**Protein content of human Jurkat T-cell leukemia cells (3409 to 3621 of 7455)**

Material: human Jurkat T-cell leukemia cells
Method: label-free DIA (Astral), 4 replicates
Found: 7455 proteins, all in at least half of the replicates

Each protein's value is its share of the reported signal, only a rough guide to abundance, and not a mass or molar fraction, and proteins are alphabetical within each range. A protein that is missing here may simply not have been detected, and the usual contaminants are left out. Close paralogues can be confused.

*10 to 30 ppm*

| gene | name |
| --- | --- |
| AACS | Acetoacetyl-CoA synthetase |
| ACADSB | Short/branched chain specific acyl-CoA dehydrogenase, mitochondrial |
| ADA2 | Adenosine deaminase 2 |
| ADGB | Androglobin |
| AGAP2 | Arf-GAP with GTPase, ANK repeat and PH domain-containing protein 2 |
| AKT1 | RAC-alpha serine/threonine-protein kinase |
| ALG3 | Dol-P-Man:Man(5)GlcNAc(2)-PP-Dol alpha-1,3-mannosyltransferase |
| ANKRD28 | Serine/threonine-protein phosphatase 6 regulatory ankyrin repeat subunit A |
| AP1G2 | AP-1 complex subunit gamma-like 2 |
| AP3M1 | AP-3 complex subunit mu-1 |
| APOO | MICOS complex subunit MIC26 |
| APOOL | MICOS complex subunit MIC27 |
| ARAF | Serine/threonine-protein kinase A-Raf |
| ARFGEF1 | Brefeldin A-inhibited guanine nucleotide-exchange protein 1 |
| ARFGEF2 | Brefeldin A-inhibited guanine nucleotide-exchange protein 2 |
| ASS1 | Argininosuccinate synthase |
| ATAD2 | ATPase family AAA domain-containing protein 2 |
| ATG12 | Ubiquitin-like protein ATG12 |
| ATG3 | Ubiquitin-like-conjugating enzyme ATG3 |
| ATG7 | Ubiquitin-like modifier-activating enzyme ATG7 |
| ATP2C1 | Calcium-transporting ATPase type 2C member 1 |
| ATP6V0D1 | V-type proton ATPase subunit d 1 |
| BUB1B | Mitotic checkpoint serine/threonine-protein kinase BUB1 beta |
| CACTIN | Splicing factor Cactin |
| CASP8 | Caspase-8 |
| CBX8 | Chromobox protein homolog 8 |
| CC2D1B | Coiled-coil and C2 domain-containing protein 1B |
| CERT1 | Ceramide transfer protein |
| CFAP298 | Cilia- and flagella-associated protein 298 |
| CFAP45 | Cilia- and flagella-associated protein 45 |
| CHAC2 | Glutathione-specific gamma-glutamylcyclotransferase 2 |
| CHD8 | Chromodomain-helicase-DNA-binding protein 8 |
| CHEK2 | Serine/threonine-protein kinase Chk2 |
| CIT | Citron Rho-interacting kinase |
| CKAP4 | Cytoskeleton-associated protein 4 |
| CLIP1 | CAP-Gly domain-containing linker protein 1 |
| CLTB | Clathrin light chain B |
| CNOT9 | CCR4-NOT transcription complex subunit 9 |
| COMMD1 | COMM domain-containing protein 1 |
| COMMD3 | COMM domain-containing protein 3 |
| CPPED1 | Serine/threonine-protein phosphatase CPPED1 |
| CTSG | Cathepsin G |
| DBNL | Drebrin-like protein |
| DCAF8 | DDB1- and CUL4-associated factor 8 |
| DHODH | Dihydroorotate dehydrogenase (quinone), mitochondrial |
| DNAJB12 | DnaJ homolog subfamily B member 12 |
| DNAJC17 | DnaJ homolog subfamily C member 17 |
| DNAJC3 | DnaJ homolog subfamily C member 3 |
| DNASE2 | Deoxyribonuclease-2-alpha |
| DTX3L | E3 ubiquitin-protein ligase DTX3L |
| DYRK1A | Dual specificity tyrosine-phosphorylation-regulated kinase 1A |
| EIF2D | Eukaryotic translation initiation factor 2D |
| ENPP4 | Bis(5'-adenosyl)-triphosphatase ENPP4 |
| ERGIC2 | Endoplasmic reticulum-Golgi intermediate compartment protein 2 |
| ETHE1 | Persulfide dioxygenase ETHE1, mitochondrial |
| EZH2 | Histone-lysine N-methyltransferase EZH2 |
| FAM118B | Protein FAM118B |
| FBXO45 | F-box/SPRY domain-containing protein 1 |
| FIBP | Acidic fibroblast growth factor intracellular-binding protein |
| FNBP4 | Formin-binding protein 4 |
| FNTB | Protein farnesyltransferase subunit beta |
| GAK | Cyclin-G-associated kinase |
| GDF10 | Growth/differentiation factor 10 |
| GEMIN2 | Gem-associated protein 2 |
| GEMIN6 | Gem-associated protein 6 |
| GEMIN8 | Gem-associated protein 8 |
| GIMAP5 | GTPase IMAP family member 5 |
| GIMAP7 | GTPase IMAP family member 7 |
| GIPC1 | PDZ domain-containing protein GIPC1 |
| GLRX5 | Glutaredoxin-related protein 5, mitochondrial |
| GM2A | Ganglioside GM2 activator |
| GNA14 | Guanine nucleotide-binding protein subunit alpha-14 |
| GNS | N-acetylglucosamine-6-sulfatase |
| GOLGA2 | Golgin subfamily A member 2 |
| GOPC | Golgi-associated PDZ and coiled-coil motif-containing protein |
| GRAMD4 | GRAM domain-containing protein 4 |
| GRK6 | G protein-coupled receptor kinase 6 |
| GTF2H3 | General transcription factor IIH subunit 3 |
| HECTD1 | E3 ubiquitin-protein ligase HECTD1 |
| HELLS | Lymphoid-specific helicase |
| HSPA13 | Heat shock 70 kDa protein 13 |
| HTT | Huntingtin |
| HVCN1 | Voltage-gated hydrogen channel 1 |
| IFI35 | Interferon-induced 35 kDa protein |
| INTS12 | Integrator complex subunit 12 |
| INTS6 | Integrator complex subunit 6 |
| INTS9 | Integrator complex subunit 9 |
| ITCH | E3 ubiquitin-protein ligase Itchy homolog |
| IVNS1ABP | Influenza virus NS1A-binding protein |
| KATNA1 | Katanin p60 ATPase-containing subunit A1 |
| KDM3B | Lysine-specific demethylase 3B |
| KHDC4 | KH homology domain-containing protein 4 |
| KIAA2013 | Uncharacterized protein KIAA2013 |
| KIF3A | Kinesin-like protein KIF3A |
| KPNA6 | Importin subunit alpha-7 |
| LDB1 | LIM domain-binding protein 1 |
| LMAN2L | VIP36-like protein |
| LRWD1 | Leucine-rich repeat and WD repeat-containing protein 1 |
| MAGED1 | Melanoma-associated antigen D1 |
| MAP3K2 | Mitogen-activated protein kinase kinase kinase 2 |
| MAP7D1 | MAP7 domain-containing protein 1 |
| MCU | Calcium uniporter protein, mitochondrial |
| MED23 | Mediator of RNA polymerase II transcription subunit 23 |
| MED4 | Mediator of RNA polymerase II transcription subunit 4 |
| METTL2A/METTL2B | tRNA N(3)-cytidine methyltransferase METTL2A |
| MTHFR | Methylenetetrahydrofolate reductase (NADPH) |
| MTHFS | 5-formyltetrahydrofolate cyclo-ligase |
| NAA30 | N-alpha-acetyltransferase 30 |
| NAA35 | N-alpha-acetyltransferase 35, NatC auxiliary subunit |
| NCALD/HPCAL1/HPCA | Neurocalcin-delta |
| NCKIPSD | NCK-interacting protein with SH3 domain |
| NCSTN | Nicastrin |
| NEDD4 | E3 ubiquitin-protein ligase NEDD4 |
| NIPSNAP3A | Protein NipSnap homolog 3A |
| NOL8 | Nucleolar protein 8 |
| NOMO2 | BOS complex subunit NOMO2 |
| NSD3 | Histone-lysine N-methyltransferase NSD3 |
| NSMCE2 | E3 SUMO-protein ligase NSE2 |
| NT5C3A | Cytosolic 5'-nucleotidase 3A |
| NUBP1 | Cytosolic Fe-S cluster assembly factor NUBP1 |
| NUDCD3 | NudC domain-containing protein 3 |
| NUDT8 | Mitochondrial coenzyme A diphosphatase NUDT8 |
| ORC2 | Origin recognition complex subunit 2 |
| OSBPL11 | Oxysterol-binding protein-related protein 11 |
| OSBPL9 | Oxysterol-binding protein-related protein 9 |
| PACSIN3 | Protein kinase C and casein kinase substrate in neurons protein 3 |
| PAK4 | Serine/threonine-protein kinase PAK 4 |
| PCDHB2 | Protocadherin beta-2 |
| PDK3 | [Pyruvate dehydrogenase (acetyl-transferring)] kinase isozyme 3, mitochondrial |
| PDLIM2 | PDZ and LIM domain protein 2 |
| PEA15 | Astrocytic phosphoprotein PEA-15 |
| PFKFB3 | 6-phosphofructo-2-kinase/fructose-2,6-bisphosphatase 3 |
| PI4K2A | Phosphatidylinositol 4-kinase type 2-alpha |
| PIK3R1 | Phosphatidylinositol 3-kinase regulatory subunit alpha |
| PIKFYVE | 1-phosphatidylinositol 3-phosphate 5-kinase |
| PNMA2 | Paraneoplastic antigen Ma2 |
| PNPLA6 | Patatin-like phospholipase domain-containing protein 6 |
| POGK | Pogo transposable element with KRAB domain |
| PPFIA1 | Liprin-alpha-1 |
| PRPF39 | Pre-mRNA-processing factor 39 |
| QPRT | Nicotinate-nucleotide pyrophosphorylase [carboxylating] |
| QRSL1 | Glutamyl-tRNA(Gln) amidotransferase subunit A, mitochondrial |
| RAB24 | Ras-related protein Rab-24 |
| RAB3D | Ras-related protein Rab-3D |
| RAB3GAP2 | Rab3 GTPase-activating protein non-catalytic subunit |
| RAB9A | Ras-related protein Rab-9A |
| RABAC1 | Prenylated Rab acceptor protein 1 |
| RABEPK | Rab9 effector protein with kelch motifs |
| RABGAP1 | Rab GTPase-activating protein 1 |
| RBM38/RBM24 | RNA-binding protein 38 |
| RRAS2 | Ras-related protein R-Ras2 |
| RRP8 | Ribosomal RNA-processing protein 8 |
| RSBN1 | Lysine-specific demethylase 9 |
| SCARB2 | Lysosome membrane protein 2 |
| SDF2 | Stromal cell-derived factor 2 |
| SDR39U1 | Epimerase family protein SDR39U1 |
| SEC61G | Protein transport protein Sec61 subunit gamma |
| SENP3 | Sentrin-specific protease 3 |
| SIRT6 | NAD-dependent protein deacylase sirtuin-6 |
| SLC12A7 | Solute carrier family 12 member 7 |
| SLC35B2 | Adenosine 3'-phospho 5'-phosphosulfate transporter 1 |
| SNIP1 | Smad nuclear-interacting protein 1 |
| SNX27 | Sorting nexin-27 |
| SNX8 | Sorting nexin-8 |
| SP1 | Transcription factor Sp1 |
| SP3 | Transcription factor Sp3 |
| SPC25 | Kinetochore protein Spc25 |
| SPTLC2 | Serine palmitoyltransferase 2 |
| STARD3NL | STARD3 N-terminal-like protein |
| STK38 | Serine/threonine-protein kinase 38 |
| STRN | Striatin |
| STX5 | Syntaxin-5 |
| TEX264 | Testis-expressed protein 264 |
| TEX30 | Testis-expressed protein 30 |
| THNSL1 | Threonine synthase-like 1 |
| THY1 | Thy-1 membrane glycoprotein |
| TIMM17A | Mitochondrial import inner membrane translocase subunit Tim17-A |
| TIMMDC1 | Complex I assembly factor TIMMDC1, mitochondrial |
| TMEM167A | Protein kish-A |
| TOR1B | Torsin-1B |
| TRAF3IP3 | TRAF3-interacting JNK-activating modulator |
| TRAF6 | TNF receptor-associated factor 6 |
| TRAPPC1 | Trafficking protein particle complex subunit 1 |
| TRAPPC11 | Trafficking protein particle complex subunit 11 |
| TRIM26 | Tripartite motif-containing protein 26 |
| TRIP6 | Thyroid receptor-interacting protein 6 |
| TUBE1 | Tubulin epsilon chain |
| TUSC3 | Dolichyl-diphosphooligosaccharide--protein glycosyltransferase subunit TUSC3 |
| TXNL4A | Thioredoxin-like protein 4A |
| UBE2G2 | Ubiquitin-conjugating enzyme E2 G2 |
| UBE2Q1 | Ubiquitin-conjugating enzyme E2 Q1 |
| UBE3C | Ubiquitin-protein ligase E3C |
| UBR1 | E3 ubiquitin-protein ligase UBR1 |
| UCKL1 | Uridine-cytidine kinase-like 1 |
| UPF3B | Regulator of nonsense transcripts 3B |
| UQCR10 | Cytochrome b-c1 complex subunit 9 |
| USF2 | Upstream stimulatory factor 2 |
| USP8 | Ubiquitin carboxyl-terminal hydrolase 8 |
| VMP1 | Vacuole membrane protein 1 |
| VPS51 | Vacuolar protein sorting-associated protein 51 homolog |
| WAC | WW domain-containing adapter protein with coiled-coil |
| WASH2P/WASH3P | WAS protein family homolog 2 |
| WASHC2C/WASHC2A | WASH complex subunit 2C |
| WASHC3 | WASH complex subunit 3 |
| WDR45B | WD repeat domain phosphoinositide-interacting protein 3 |
| WDR6 | tRNA (34-2'-O)-methyltransferase regulator WDR6 |
| XRN1 | 5'-3' exoribonuclease 1 |
| YARS2 | Tyrosine--tRNA ligase, mitochondrial |
| ZC3H13 | Zinc finger CCCH domain-containing protein 13 |
| ZC3HC1 | Zinc finger C3HC-type protein 1 |
| ZCCHC9 | Zinc finger CCHC domain-containing protein 9 |
| ZNF787 | Zinc finger protein 787 |
| ZNHIT3 | Zinc finger HIT domain-containing protein 3 |